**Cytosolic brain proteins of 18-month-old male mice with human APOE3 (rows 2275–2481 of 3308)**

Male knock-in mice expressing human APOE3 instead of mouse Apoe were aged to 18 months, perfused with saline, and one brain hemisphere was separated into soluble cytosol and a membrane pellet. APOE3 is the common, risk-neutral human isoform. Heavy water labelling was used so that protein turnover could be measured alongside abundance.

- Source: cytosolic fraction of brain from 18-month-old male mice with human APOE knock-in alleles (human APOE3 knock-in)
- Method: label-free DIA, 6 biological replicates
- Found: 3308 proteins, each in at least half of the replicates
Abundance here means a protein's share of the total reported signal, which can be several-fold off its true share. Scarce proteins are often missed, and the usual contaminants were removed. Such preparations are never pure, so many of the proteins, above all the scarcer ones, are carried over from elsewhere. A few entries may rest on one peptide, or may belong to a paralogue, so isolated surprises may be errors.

| symbol | protein id | amount (ppm) | known location |
| --- | --- | --- | --- |
| Arfgap2 | Q99K28 | 32 | cytoplasm and Golgi |
| Chm | Q9QXG2 | 32 | cytoplasm and cytosol |
| Fdx2 | Q9CPW2 | 32 | mitochondrion |
| Galm | Q8K157 | 32 | cytoplasm |
| Mtmr2 | Q9Z2D1 | 32 | cytoplasm and early endosome membrane |
| Srcin1 | Q9QWI6 | 32 | cytoplasm and cytoskeleton |
| Sec24a | Q3U2P1 | 32 | cytoplasmic vesicle and copii-coated vesicle membrane |
| Ube2r2 | Q6ZWZ2 | 32 |  |
| Txn2 | P97493 | 32 | mitochondrion |
| Ppfia2 | Q8BSS9 | 32 | cytoplasm and cell surface |
| Rcn2 | Q8BP92 | 31 | endoplasmic reticulum |
| Atp6ap2 | Q9CYN9 | 31 | endoplasmic reticulum and lysosome |
| Drg1 | P32233 | 31 | nucleus and cytoplasm |
| Cpne9 | Q1RLL3 | 31 |  |
| Tbcc | Q8VCN9 | 31 | cytoplasm |
| Syngap1 | F6SEU4 | 31 | membrane and synapse |
| Phlpp1 | Q8CHE4 | 31 | cytoplasm and membrane |
| Itih3 | Q61704 | 31 | secreted |
| Ube2v1 | Q9CZY3 | 31 | nucleus |
| Gria2 | P23819 | 31 | cell membrane and postsynaptic cell membrane |
| Pym1 | Q8CHP5 | 31 | cytoplasm and nucleus |
| Reps2 | Q80XA6 | 31 | cytoplasm |
| Bsdc1 | Q80Y55 | 31 |  |
| Cmtr1 | Q9DBC3 | 31 | nucleus |
| Dmwd | Q08274 | 31 | cytoplasm and nucleus |
| Mettl26 | Q9DCS2 | 31 |  |
| Pgm2 | Q7TSV4 | 31 | cytoplasm and cytosol |
| Sirt5 | Q8K2C6 | 31 | mitochondrion and cytoplasm |
| Map2k5 | Q9WVS7 | 31 | cytoplasm |
| Polr2h | Q923G2 | 31 | nucleus and nucleolus |
| Pitrm1 | Q8K411 | 31 | mitochondrion |
| Prrt2 | E9PUL5 | 31 | cell membrane and presynaptic cell membrane |
| Vps50 | Q8CI71 | 31 | recycling endosome and membrane |
| Cpsf6 | Q6NVF9 | 31 | nucleus and nucleoplasm |
| Dhx30 | Q99PU8 | 31 | cytoplasm and mitochondrion |
| Zfr | O88532 | 31 | nucleus and cytoplasm |
| Q3UE31 | Q3UE31 | 31 |  |
| Tpmt | O55060 | 31 | cytoplasm |
| Kcnc3 | Q63959 | 30 | cell membrane and presynaptic cell membrane |
| Ark2n | Q8BH50 | 30 | nucleus |
| Cfap418 | Q3UJP5 | 30 | cytoplasm and photoreceptor inner segment |
| Scrn2 | Q8VCA8 | 30 |  |
| Lysmd2 | Q9D7V2 | 30 |  |
| Qrsl1 | Q9CZN8 | 30 | mitochondrion |
| Cpox | P36552 | 30 | mitochondrion |
| Dhx9 | O70133 | 30 | nucleus and nucleoplasm |
| Lsm6 | P62313 | 30 | cytoplasm and nucleus |
| Cul4a | Q3TCH7 | 30 |  |
| Kpna4 | O35343 | 30 | cytoplasm and nucleus |
| Cntn2 | Q61330 | 30 | cell membrane |
| Ddx17 | Q501J6 | 30 | nucleus and nucleolus |
| Macf1 | Q9QXZ0 | 30 | cytoplasm and cytoskeleton |
| Arpc1b | Q9WV32 | 30 | cytoplasm and cytoskeleton |
| Nck1 | Q99M51 | 30 | cytoplasm and endoplasmic reticulum |
| Gc | P21614 | 30 | secreted |
| Fcsk | Q7TMC8 | 30 |  |
| Vim | P20152 | 30 | cytoplasm and cytoskeleton |
| Rap2b | P61226 | 30 | recycling endosome membrane |
| Agpat1 | O35083 | 30 | endoplasmic reticulum |
| Memo1 | Q91VH6 | 30 |  |
| Acbd3 | Q8BMP6 | 30 | Golgi and mitochondrion |
| Grm3 | Q9QYS2 | 30 | cell membrane |
| Lyplal1 | Q3UFF7 | 30 | cytoplasm and cytosol |
| Cope | O89079 | 30 | cytoplasm and Golgi |
| Xpo5 | Q924C1 | 30 | nucleus and cytoplasm |
| Pcyox1l | Q8C7K6 | 30 | secreted |
| Trappc11 | B2RXC1 | 30 | Golgi |
| Ate1 | Q9Z2A5 | 29 | nucleus and cytoplasm |
| Srp54 | P14576 | 29 | nucleus and cytoplasm |
| Uros | P51163 | 29 | cytoplasm and cytosol |
| Abhd6 | Q8R2Y0 | 29 | late endosome membrane and lysosome |
| Trappc2l | Q9JME7 | 29 | cytoplasm and perinuclear region |
| Ankh | Q9JHZ2 | 29 | cell membrane |
| Ap3b1 | Q9Z1T1 | 29 | cytoplasmic vesicle and clathrin-coated vesicle membrane |
| Sos1 | Q62245 | 29 |  |
| Gcsh | Q91WK5 | 29 | mitochondrion |
| Psd | Q5DTT2 | 29 | cell membrane and cell projection |
| Fis1 | Q9CQ92 | 29 | mitochondrion and peroxisome |
| Usp19 | Q3UJD6 | 29 | endoplasmic reticulum |
| Mboat7 | Q8CHK3 | 29 | endoplasmic reticulum |
| Ergic1 | Q9DC16 | 29 | endoplasmic reticulum and Golgi |
| Sardh | Q99LB7 | 29 | mitochondrion |
| Srprb | P47758 | 29 | endoplasmic reticulum |
| Mapk9 | Q9WTU6 | 29 | cytoplasm and nucleus |
| Src | P05480 | 29 | cell membrane and mitochondrion |
| Copz1 | P61924 | 29 | cytoplasm and Golgi |
| Habp4 | Q9JKS5 | 29 | nucleus and cytoplasm |
| Igkv5-48 | P01642 | 29 |  |
| Bcl2l13 | P59017 | 29 | mitochondrion |
| Chn2 | Q80XD1 | 29 | membrane |
| Nudt10 | P0C027 | 29 | cytoplasm |
| Arhgap32 | Q811P8 | 28 | postsynaptic density and cell projection |
| Mccc2 | Q3ULD5 | 28 | mitochondrion |
| Dnajb11 | Q99KV1 | 28 | endoplasmic reticulum |
| Atg2b | Q80XK6 | 28 | preautophagosomal structure membrane and lipid droplet |
| Tpr | F6ZDS4 | 28 | nucleus and nuclear pore complex |
| Aida | Q8C4Q6 | 28 |  |
| Bckdha | P50136 | 28 | mitochondrion |
| Nrbp1 | Q99J45 | 28 | cytoplasm and cell cortex |
| Pomgnt2 | Q8BW41 | 28 | endoplasmic reticulum |
| Eri3 | Q8C460 | 28 |  |
| Prkcq | Q02111 | 28 | cytoplasm and cell membrane |
| Abracl | Q4KML4 | 28 |  |
| Fry | E9Q8I9 | 28 | cytoplasm and cytoskeleton |
| Phaf1 | Q922R1 | 28 | cytoplasm and preautophagosomal structure |
| Hs1bp3 | Q3TC93 | 28 |  |
| Dcun1d1 | Q9QZ73 | 28 | nucleus and cytoplasm |
| Lsm14b | Q8CGC4 | 28 | cytoplasm and cytoplasmic ribonucleoprotein granule |
| Camsap3 | Q80VC9 | 28 | cytoplasm and cytoskeleton |
| Osbpl6 | Q8BXR9 | 28 | nucleus and cytoplasm |
| Slc25a22 | Q9D6M3 | 28 | mitochondrion |
| Adrm1 | Q9JKV1 | 28 | cytoplasm and nucleus |
| Aacs | Q9D2R0 | 28 | cytoplasm and cytosol |
| Kras | P32883 | 28 | cell membrane and endomembrane system |
| Uprt | B1AVZ0 | 27 | cytoplasm and nucleus |
| Otud7b | B2RUR8 | 27 | cytoplasm and nucleus |
| Manf | Q9CXI5 | 27 | secreted and endoplasmic reticulum |
| Nudt16 | Q6P3D0 | 27 | nucleus and nucleolus |
| Vps35l | Q8BWQ6 | 27 | membrane and endosome |
| Sema7a | Q9QUR8 | 27 | cell membrane |
| Apba1 | B2RUJ5 | 27 | cytoplasm and perinuclear region |
| Ppih | Q9D868 | 27 | nucleus and cytoplasm |
| Rfk | Q8CFV9 | 27 | cytoplasm |
| Cacna2d1 | O08532 | 27 | membrane and cell membrane |
| Crbn | Q8C7D2 | 27 | cytoplasm and nucleus |
| Ndufv1 | Q91YT0 | 27 | mitochondrion |
| Snx6 | Q6P8X1 | 27 | early endosome membrane and cytoplasmic vesicle |
| Rps6kb1 | Q8BSK8 | 27 | cytoplasm and synapse |
| Stxbp5l | Q5DQR4 | 27 | cytoplasm and cell membrane |
| Osbpl2 | Q8BX94 | 27 | cytoplasm and cytosol |
| Sec16a | E9QAT4 | 27 | endoplasmic reticulum and Golgi |
| Pter | Q60866 | 27 | cytoplasm and cytosol |
| Pfkfb2 | P70265 | 27 |  |
| Washc2 | Q6PGL7 | 27 | early endosome membrane and cell membrane |
| Cavin1 | O54724 | 27 | membrane and caveola |
| Btbd8 | D3YUB6 | 27 | cell projection and axon |
| Vgf | Q0VGU4 | 27 | secreted and cytoplasmic vesicle |
| Kcmf1 | Q80UY2 | 26 | cytoplasm and late endosome |
| Ggact | Q923B0 | 26 |  |
| Cdc42bpb | Q7TT50 | 26 | cytoplasm and cell membrane |
| Serpina3m | Q03734 | 26 | secreted |
| Dennd10 | Q9D8N2 | 26 | late endosome |
| Ipcef1 | Q5DU31 | 26 | cytoplasm and cell membrane |
| Cd200 | O54901 | 26 | cell membrane |
| Edc4 | Q3UJB9 | 26 | cytoplasm and p-body |
| H1-0 | P10922 | 26 | nucleus and chromosome |
| Golt1b | Q9CR60 | 26 | Golgi |
| Trim32 | Q8CH72 | 26 | cytoplasm |
| Atxn2 | O70305 | 26 | cytoplasm |
| Snrpd2 | P62317 | 26 | cytoplasm and cytosol |
| Slc6a7 | Q6PGE7 | 26 | synaptic cell membrane |
| Gpc1 | Q9QZF2 | 26 | cell membrane and endosome |
| Ogfr | Q99PG2 | 26 | cytoplasm and nucleus |
| Usp46 | P62069 | 26 | cytoplasm |
| Hcn2 | O88703 | 26 | cell membrane |
| Usp9y | F8VPU6 | 26 |  |
| Sez6l | Q6P1D5 | 25 | cell membrane and endoplasmic reticulum |
| Cpt1c | Q8BGD5 | 25 | synapse and cell projection |
| Ablim2 | Q8BL65 | 25 | cytoplasm |
| Dnajb2 | Q9QYI5 | 25 | cytoplasm and nucleus |
| Ctnnd2 | O35927 | 25 | nucleus and cell junction |
| Sptb | P15508 | 25 | cytoplasm and cytoskeleton |
| Stat1 | P42225 | 25 | cytoplasm and nucleus |
| Cdkn1b | P46414 | 25 | nucleus and cytoplasm |
| Cpne2 | P59108 | 25 | cytoplasm and nucleus |
| Bcap31 | Q61335 | 25 | endoplasmic reticulum |
| Gfm1 | Q8K0D5 | 25 | mitochondrion |
| Gna13 | P27601 | 25 | membrane and melanosome |
| Ocrl | Q6NVF0 | 25 | cytoplasmic vesicle and phagosome membrane |
| Cpeb3 | Q7TN99 | 25 | cytoplasm and nucleus |
| Vps8 | Q0P5W1 | 25 |  |
| Nudt21 | Q9CQF3 | 25 | nucleus and cytoplasm |
| Dlgap4 | B1AZP2 | 25 | membrane |
| Tns2 | Q8CGB6 | 25 | cell junction and focal adhesion |
| Ankrd13d | Q6PD24 | 25 | cell membrane and late endosome |
| Slc4a10 | Q5DTL9 | 25 | basolateral cell membrane and apical cell membrane |
| Pnck | Q9QYK9 | 25 | cytoplasm and nucleus |
| Ddx42 | Q810A7 | 25 | cytoplasm and nucleus |
| Cbr2 | P08074 | 25 | mitochondrion |
| Pitpnm3 | Q3UHE1 | 25 | endomembrane system |
| Golga3 | P55937 | 25 | cytoplasm and Golgi |
| Bad | Q61337 | 25 | mitochondrion and cytoplasm |
| Slc25a11 | Q9CR62 | 25 | mitochondrion |
| Usp4 | P35123 | 25 | cytoplasm and nucleus |
| Ube3c | Q80U95 | 25 |  |
| Arfip1 | G5E8V9 | 25 | Golgi |
| Tprkb | Q8QZZ7 | 25 | cytoplasm and cytosol |
| Phyhd1 | Q9DB26 | 25 |  |
| Usp10 | P52479 | 25 | cytoplasm and nucleus |
| Rab3ip | Q68EF0 | 25 | cytoplasm and nucleus |
| Plxna1 | P70206 | 25 | cell membrane |
| Mapk8 | Q91Y86 | 24 | cytoplasm and nucleus |
| Smcr8 | Q3UMB5 | 24 | cytoplasm and nucleus |
| Prkaa2 | Q8BRK8 | 24 | cytoplasm and nucleus |
| Rps6ka3 | P18654 | 24 | nucleus and cytoplasm |
| Nt5m | Q8VCE6 | 24 | mitochondrion |
| Dis3l2 | Q8CI75 | 24 | cytoplasm and p-body |
| Bag4 | Q8CI61 | 24 | cytoplasm |
| Flot1 | O08917 | 24 | cell membrane and endosome |
| Ankrd17 | Q99NH0 | 24 | cytoplasm and nucleus |
| Srpra | Q9DBG7 | 24 | endoplasmic reticulum |
| Snu13 | Q9D0T1 | 24 | nucleus and nucleolus |
| Usp34 | Q6ZQ93 | 24 |  |
| Ptbp1 | P17225 | 24 | nucleus |
| Sfr1 | Q8BP27 | 24 | nucleus |
| Psmg2 | Q9EST4 | 24 | nucleus |
| Slc38a3 | Q9DCP2 | 24 | cell membrane and basolateral cell membrane |